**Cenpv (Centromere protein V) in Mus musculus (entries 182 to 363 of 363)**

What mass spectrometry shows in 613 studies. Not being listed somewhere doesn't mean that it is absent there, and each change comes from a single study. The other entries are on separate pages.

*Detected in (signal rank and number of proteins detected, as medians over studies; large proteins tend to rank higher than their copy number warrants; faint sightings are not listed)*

- lymph node T cells [rank 2600 of 7000 (1 study)]
- paw skin [rank 2600 of 6900 (2 studies, 1900 to 3200)]
- CD8+ T cells [rank 2500 of 6600 (13 studies, middle half 1900 to 2600)]
- triceps brachii muscle [rank 1400 of 2000 (1 study)]
- macrophages [rank 2300 of 5500 (2 studies, 1400 to 3300)]
- MH22a cells [rank 2600 of 6300 (1 study)]
- peritoneal exudate cells [rank 2200 of 4700 (1 study)]
- right atrium [rank 2400 of 5500 (2 studies, 1300 to 3600)]
- mixed forebrain culture [rank 1900 of 3300 (1 study)]
- mesangial cells [rank 1900 of 3500 (1 study)]
- ML-1 cells [rank 2800 of 7000 (1 study)]
- cerebral microvessels [rank 1600 of 2300 (1 study)]
- blood myeloid cells [rank 2600 of 6000 (1 study)]
- bone marrow inflammatory monocytes [rank 2700 of 6700 (1 study)]
- medial prefrontal cortex [rank 1600 of 2400 (1 study)]
- glomeruli [rank 3400 of 9700 (1 study)]
- colon epithelial cells [rank 2300 of 4700 (5 studies, 560 to 3500)]
- natural killer cells [rank 2300 of 4600 (2 studies, 2100 to 2500)]
- blood progenitor cells [rank 3100 of 8300 (1 study)]
- embryonic fibroblasts [rank 2600 of 5500 (7 studies, 1900 to 5300)]
- spinal cord [rank 2000 of 3400 (4 studies, 1500 to 2200)]
- T cells [rank 2700 of 6100 (3 studies, 2400 to 2900)]
- late 1-cell embryo [rank 2600 of 5200 (2 studies, 2300 to 2800)]
- Th2 cells [rank 3000 of 7200 (2 studies, 2000 to 4100)]
- pancreatic epithelial cells [rank 2700 of 5400 (1 study)]
- gonadal white adipocytes [rank 3200 of 7600 (1 study)]
- RAW264.7 cells (Mus musculus with Streptococcus suis) [rank 2000 of 2800 (1 study)]
- posterior presomitic mesoderm [rank 3200 of 7400 (1 study)]
- Pfa1 cells [rank 2400 of 4100 (1 study)]
- C2C12 cells [rank 2900 of 6100 (2 studies, 2500 to 3300)]
- activated CD4+ T cells [rank 2600 of 4600 (2 studies, 2300 to 2900)]
- anterior presomitic mesoderm [rank 3300 of 7500 (1 study)]
- induced regulatory T cells [rank 2400 of 3800 (1 study)]
- spinal cord macrophages [rank 3600 of 8400 (1 study)]
- N9 microglia [rank 3100 of 6300 (1 study)]
- cortical astrocytes [rank 3200 of 6500 (1 study)]
- thymus [rank 3600 of 7900 (2 studies, 2500 to 4600)]
- glomerular endothelial cells [rank 2500 of 4000 (1 study)]
- Hoxb8-derived neutrophils [rank 2500 of 3900 (1 study)]
- skin [rank 3000 of 5400 (2 studies, 910 to 5100)]
- MII oocytes [rank 3000 of 5200 (2 studies, 2800 to 3200)]
- BMA3.1A7 cells [rank 3100 of 5500 (1 study)]
- somites [rank 3600 of 7500 (1 study)]
- B cells [rank 3300 of 6000 (3 studies, 1900 to 4700)]
- B16 cells [rank 3200 of 5600 (1 study)]
- Hoxb8-derived macrophages [rank 3100 of 5100 (2 studies, 2900 to 3200)]
- T-cell blasts [rank 2800 of 4100 (1 study)]
- neural stem cells [rank 3600 of 6500 (2 studies, 1500 to 5700)]
- immortalized macrophages [rank 3200 of 4900 (1 study)]
- γδT17 cells [rank 3700 of 6100 (1 study)]
- forearm bone [rank 3900 of 6400 (1 study)]
- pelvis [rank 3800 of 6100 (1 study)]
- bone marrow-derived macrophages [rank 4200 of 7000 (2 studies, 3800 to 4700)]
- femur [rank 4100 of 6200 (1 study)]
- cardiac outflow tract [rank 4200 of 6200 (1 study)]
- embryo head [rank 5000 of 7400 (1 study)]
- fibroblasts [rank 5400 of 7900 (1 study)]
- mammary xenograft tumor (Homo sapiens with Mus musculus) [rank 5600 of 8100 (1 study)]

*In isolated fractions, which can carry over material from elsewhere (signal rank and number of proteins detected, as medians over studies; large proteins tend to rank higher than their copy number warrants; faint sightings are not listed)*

- liver, pericentric heterochromatin [rank 31 of 2100 (1 study)]
- pachytene/diplotene/diakinesis spermatocytes, chromatin [rank 52 of 2000 (1 study)]
- brain, pericentric heterochromatin [rank 69 of 2800 (1 study)]
- leptotene/zygotene spermatocytes, chromatin [rank 130 of 1700 (1 study)]
- forebrain excitatory neurons, nucleus [rank 160 of 2100 (1 study)]
- embryonic stem cells, mitotic chromosomes [rank 220 of 3100 (1 study)]
- pluripotent stem cells, chromatin [rank 360 of 5600 (1 study)]
- brain, nucleus [rank 290 of 3100 (1 study)]
- liver, nuclear extract [rank 460 of 6500 (1 study)]
- early differentiated embryonic stem cells, chromatin [rank 380 of 4200 (1 study)]
- Neuro-2a cells, insoluble fraction [rank 180 of 800 (1 study)]
- liver, nucleus [rank 360 of 2800 (1 study)]
- embryonic stem cells, chromatin [rank 410 of 3500 (5 studies, 280 to 710)]
- brain, synaptoneurosomes [rank 460 of 4300 (1 study)]
- kidney, nuclear extract [rank 680 of 7200 (1 study)]
- embryonic stem cells, nucleus [rank 700 of 6700 (1 study)]
- heart left ventricle, soluble fraction [rank 600 of 3800 (1 study)]
- spinal cord, insoluble fraction [rank 650 of 3800 (1 study)]
- cortical neuron soma, soma [rank 860 of 5800 (1 study)]
- heart, decellularized extracellular matrix [rank 660 of 2600 (1 study)]
- cerebral cortex, synaptoneurosomes [rank 1200 of 8600 (1 study)]
- stem cells, chromatin [rank 880 of 4300 (1 study)]
- cerebellum, synaptic membranes [rank 750 of 3000 (1 study)]
- brain microvessels, microvascular fragments [rank 1300 of 9100 (1 study)]
- liver, membranes [rank 990 of 3500 (1 study)]
- epiblast stem cells, chromatin [rank 1100 of 4000 (1 study)]
- lung, nuclear extract [rank 2000 of 7400 (1 study)]

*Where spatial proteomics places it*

- nucleus, including nuclear pore complex [cortical neurons]
- nuclear pore complex/nuclear [primary neurons]
- nucleus [liver]
- nuclear chromatin [E14TG2a cells]
- chromatin [E14TG2a cells]

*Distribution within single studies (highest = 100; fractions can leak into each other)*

- podocytes 100, mesangial cells 18, glomerular endothelial cells 11
- tendon 100, muscle-tendon junction 55, skeletal muscle 48
- microglia 100, cultured microglia 14, BV-2 cells 4
- gonadal adipose tissue 100, subcutaneous white adipose tissue 90, kidney 75, brain 75, down to skeletal muscle 34
- fractions of neural stem cells: nucleus 100, cytosol 16, whole 8
- olfactory bulb 100, cerebellum 86, frontal cortex 61, hippocampus 55, down to striatum 38

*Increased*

- B cells purified from lymph nodes of adult C57BL/6 mice | anti-IgM + IL-4 (40 h) vs naive | 1.5-fold (n=3)
- primary CD4+ T cells from mice transduced with an empty vector | CD3/CD28 activation for 48 h vs non-stimulated, empty vector | 1.7-fold (n=4)
- mouse embryonic fibroblasts and early iPSC colonies during reprogramming with Yamanaka factors | CYLD-deficient vs wild-type, day 3 of reprogramming | 1.8-fold (n=3)
- mouse embryonic fibroblasts and early iPSC colonies during reprogramming with Yamanaka factors | CYLD-deficient vs wild-type, day 4 of reprogramming | 2-fold (n=3)
- chromatin purified by SPACE from 46C mouse embryonic stem cells | 2i + LIF medium vs serum + LIF medium | 2.7-fold (n=2)
- 46C mouse embryonic stem cells | 2i + LIF medium vs serum + LIF medium | 1.9-fold (n=2)
- NP-40 soluble fraction of left ventricles of 14-17 week old mice | Rbm20 R636Q knock-in vs wild type | 1.3-fold (n=6)
- kidney of C57BL/6J mice | 4 weeks vs 1 week of age | 2-fold (n=10)
- Slc33a1 knockout KPK mouse lung cancer cells | Slc33a1 knockout with empty vector vs Slc33a1 cDNA add-back | 2-fold (n=3)
- neocortex lysate of CD-1 mice | E15.5 vs E14 | 1.6-fold (n=3)
- paw skin (dermis and epidermis) of C57BL/6J mice | 14-week-old vs 4-week-old females | 1.8-fold (n=4)
- FACS-sorted preCFU-E progenitors (Lin- Sca-1- c-kit+ CD41- FcgRII/III- CD150+ CD105+) from mouse bone marrow | Ptbp1 knockout vs wild type | 1.6-fold (n=3)
- sciatic nerve of C57BL/6J mice | 14-week-old vs 4-week-old females | 1.6-fold (n=3)

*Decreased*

- primary B cells from mouse lymph nodes | activated vs naive | 3.5-fold (n=3)
- splenic CD23+ B cells from mice, purified and stimulated in vitro | TLR9 ligand added vs none, in wild-type B cells stimulated with anti-IgM and anti-CD40 | 1.4-fold (n=4)
- splenic CD23+ B cells from mice, purified and stimulated in vitro | TLR9 ligand added vs none, in Rock1 knockout B cells stimulated with anti-IgM and anti-CD40 | 1.4-fold (n=4)
- B cells purified from lymph nodes of adult C57BL/6 mice | anti-IgM + anti-CD40 (40 h) vs naive | 1.5-fold (n=3)
- cytoplasmic fraction of bone marrow cells from INR leukemic mice co-cultured with bone marrow endothelial cells | Compound 27 Elovl1 inhibitor (5 days) vs vehicle | 2.2-fold (n=3)
- brown adipose tissue of adult mice | germline Ucp1 knockout vs wild type | 1.4-fold (n=8)
- interscapular brown adipose tissue of mice | high-fat diet vs normal chow diet | 1.9-fold (n=4)
- cultured Kras-driven mouse cancer cells (PMXS vector control line) | interferon gamma vs untreated | 1.3-fold (n=3)
- CD8+ T cells from wild-type mice | CD3/CD28 stimulation for 48 h vs not stimulated, Foxk1 knockout | 1.7-fold (n=4)
- cerebellum of adult mice | insulin glargine vs vehicle, in Atm knockout | 1.7-fold (n=3)
- FFPE colon tissue of mice | DSS colitis vs untreated | 2.1-fold (n=3)
- decellularized extracellular matrix of colon from mice | DSS colitis day 10 vs healthy | 2.3-fold (n=5)
- EpCAM+ colonic epithelial cells sorted from distal colon of C57BL/6 mice | wild-type C. rodentium-attached cells (6 dpi) vs uninfected | 1.6-fold (n=3)
- EpCAM+ colonic epithelial cells sorted from distal colon of C57BL/6 mice | CRM12 C. rodentium-attached cells (6 dpi) vs uninfected | 1.5-fold (n=3)
- immortalized mouse embryonic fibroblasts | Clpp knockout vs control, both with non-targeting siRNA | quantified only in control (n=3)
- immortalized mouse embryonic fibroblasts | Clpp knockout plus Lonp1 knockdown vs control | quantified only in control (n=3)
- mouse embryonic stem cells (E14TG2a) differentiated towards epiblast-like cells | 72 h of epiblast-like cell induction vs untreated | 1.7-fold (n=4)
- mouse E14Tg2a embryonic stem cells | serum/LIF steady state vs 2iL ground state | 2.8-fold (n=3)
- mouse E14Tg2a embryonic stem cells | 2iL to serum/LIF for 1 day vs 2iL | 1.7-fold (n=3)
- mouse E14Tg2a embryonic stem cells | 2iL to serum/LIF for 3 days vs 2iL | 1.8-fold (n=3)
- mouse E14Tg2a embryonic stem cells | 2iL to serum/LIF for 7 days vs 2iL | 2.4-fold (n=3)
- mouse embryonic stem cell-derived gastruloids | 48 h vs 0 h | 1.8-fold (n=3)
- mouse embryonic stem cell-derived gastruloids | 72 h vs 0 h | 2.1-fold (n=3)
- mouse embryonic stem cell-derived gastruloids | 96 h vs 0 h | 1.9-fold (n=3)
- mouse embryonic stem cell-derived gastruloids | 120 h vs 0 h | 2.1-fold (n=3)
- heart of young mice | cardiac-specific Cox10 knockout vs wild type | 1.6-fold (n=5)
- neutrophils differentiated from mouse Hoxb8 cells for 4 days vs mouse Hoxb8 cell-derived progenitors, before differentiation | day 4 neutrophils vs day 0 progenitors, control cells | 1.7-fold (n=3)
- inguinal white adipose tissue of adult male C57BL/6J mice | high-fat diet-induced obesity vs chow-fed control | 2.2-fold (n=5)
- liver of male C57BL/6 mice | CCl4 vs olive oil control | 1.6-fold (n=3)
- livers of adult female mice after 24 h fasting | hepatocyte Tsc1 knockout with RagA GTP vs wild type | 2.2-fold (n=4)
- lung of adult male C57BL/6 mice | LPS plus insulin vs saline control | 1.5-fold (n=3)
- lung tissue of mice | bleomycin vs saline, in Vcan heterozygous mice | 2.2-fold (n=3)
- cultured primary mouse mast cells | IL-4 vs untreated | 1.7-fold (n=4)
- cultured primary mouse mast cells | IgE and IL-4 vs untreated | 1.8-fold (n=4)
- cultured primary mouse mast cells | IL-4 and IL-33 vs untreated | 2.1-fold (n=4)
- cultured primary mouse mast cells | IgE, IL-4 and IL-33 vs untreated | 1.9-fold (n=4)
- allograft tumors of mouse melanoma cells grown in C57BL/6 mice | Ndufs4 knockout vs non-targeting control | 1.3-fold (n=4)
- oocytes isolated from mouse ovaries | postnatal day 15 vs day 10 | 4.4-fold (n=6)
- oocytes isolated from mouse ovaries | postnatal day 21 vs day 15 | 3.3-fold (n=6)
- islets of Langerhans from young adult mice | beta-cell Atg7 knockout vs littermate control | 1.3-fold (n=3)
- sorted male germ cells from mouse testis | round spermatids vs late diplotene spermatocytes | 1.5-fold (n=3)
- testis of 11-month-old male mice | human aromatase overexpression (AROM+) vs wild type | 1.9-fold (n=3)
- in vitro polarised CD4+ T cells from spleen and lymph nodes of mice | HDAC1 knockout vs wild type, under classical Th2 polarisation | 2-fold (n=4)
- in vitro polarised CD4+ T cells from spleen and lymph nodes of mice | HDAC1 knockout vs wild type, under pathogenic Th2 polarisation | 2.1-fold (n=3)

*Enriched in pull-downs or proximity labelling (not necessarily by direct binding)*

- streptavidin pull-downs of EdU-labelled DNA-bound proteins from murine polyomavirus-infected C57 mouse embryonic fibroblasts | EdU pulse vs DMSO control, harvested immediately | quantified only in Pulse EdU (n=5)
- anti-GFP pull-downs from nuclear extracts of mouse E14 embryonic stem cells | Mta2-GFP pull-down vs untagged control pull-down | 3.9-fold (n=3, technical repeats)
- mitotic lysate pellet of metaphase-arrested mouse E14Tg2a embryonic stem cells | flow-sorted mitotic chromosomes vs mitotic lysate pellet | 7.5-fold (n=3)
- anti-FLAG pull-downs from Eif4a2-knockout mouse embryonic stem cells | FLAG-Eif4a2 isoform 1 pull-down vs empty FLAG vector | 3.4-fold (n=3)
- anti-TET1 ChIP-MS pull-downs from mouse embryonic stem cells grown in serum plus LIF | TET1 pull-down from wild-type cells vs Tet1 knockout cells | quantified only in wild type (n=3)
- ovaries of adult mice, chromatin pull-downs | Foxl2 ChIP-SICAP vs no-antibody control | quantified only in Foxl2 ChIP (n=2)

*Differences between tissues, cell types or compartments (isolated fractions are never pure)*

- Mus musculus | isolated brain endothelial cells vs full brain tissue | 27-fold higher (n=4)
- Mus musculus synaptic membranes | cerebellum vs hippocampus, males | 3.2-fold higher (n=4)
- Mus musculus | dentate gyrus granule cells vs CA pyramidal cells | 3.7-fold higher (n=2)
- Mus musculus | dorsal spinal cord vs dorsal root ganglia | 1.9-fold higher (n=6)
- FACS-sorted cells from mouse embryonic stem cell-derived gastruloids | BFP-positive vs reporter-negative cells | 2.7-fold higher (n=3)
- Mus musculus | heart vs skeletal muscle | 2.2-fold lower (n=4)
- Mus musculus nuclear extract | kidney vs liver, ZT7 | 1.7-fold lower (n=3)
- Mus musculus liver | pericentric heterochromatin vs whole nuclei, liver | 110-fold higher (n=3)
- Mus musculus nuclear extract | lung vs liver, ZT7 | 13-fold lower (n=3)
- Mus musculus nuclear extract | lung vs liver, ZT10 | 3.3-fold lower (n=3)
- mouse neural stem cells | nucleus vs whole cell input | 13-fold higher (n=4)
- mouse neural stem cells | nucleus vs cytosol | 6.2-fold higher (n=4)
- Mus musculus | pDC vs cDC1 | 3.3-fold lower (n=4)
- Mus musculus | podocytes vs endothelial cells | 7.9-fold higher (n=5)
- Mus musculus | epithelial cell-enriched fraction vs whole jejunum tissue | 1.6-fold higher (n=9)
- soleus muscle of mice, dissected into parts | tendon vs central muscle | 2-fold higher (n=4)
- soleus muscle of mice, dissected into parts | tendon vs muscle-tendon junction | 1.8-fold higher (n=4)

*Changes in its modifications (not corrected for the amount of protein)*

- S105 phosphorylation (Q9CXS4): hippocampus of adult male C57BL/6N mice | pilocarpine-induced status epilepticus vs mock treatment, both 4 h after, diazepam given to both | 5.2-fold higher (n=4)
- S105 phosphorylation (Q9CXS4): hippocampus of adult male C57BL/6N mice | pilocarpine-induced status epilepticus vs mock treatment, both 24 h after, diazepam given to both | 2.9-fold higher (n=4)
- S18 phosphorylation (Q9CXS4): hippocampus of adult male C57BL/6N mice | pilocarpine-induced status epilepticus vs mock treatment, both 4 h after, diazepam given to both | 4.1-fold higher (n=4)
- S6 phosphorylation (Q9CXS4): cultured hippocampal neurons from mouse embryos (DIV21) | high KCl (56 mM, 5 min) vs low KCl (5.6 mM, 5 min) | 1.7-fold higher (n=4)
- S6 phosphorylation (Q9CXS4): hippocampus of adult male C57BL/6N mice | pilocarpine-induced status epilepticus vs mock treatment, both 4 h after, diazepam given to both | 2.5-fold higher (n=4)
- T4 phosphorylation (Q9CXS4): hippocampus of adult male C57BL/6N mice | pilocarpine-induced status epilepticus vs mock treatment, both 4 h after, diazepam given to both | 2.1-fold higher (n=4)